== URA3 – Note:Similar to URA3 Orotidine 5'-phosphate decarboxylase (Yarrowia lipolytica (strain CLIB 122 / E 150)) in Yarrowia lipolytica [YALI_ATCC20460_E010880.1] ==

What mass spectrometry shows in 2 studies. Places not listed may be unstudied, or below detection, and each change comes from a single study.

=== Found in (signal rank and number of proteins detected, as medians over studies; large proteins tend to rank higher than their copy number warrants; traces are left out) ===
- cultured cells | #660 of 4300 (2 studies, 550 to 770)

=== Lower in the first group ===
- 29 h vs 8 h [Yarrowia lipolytica W29 cells in a time-course culture]: 1.3x (n=2)
- 50 h vs 8 h [Yarrowia lipolytica W29 cells in a time-course culture]: 1.4x (n=3)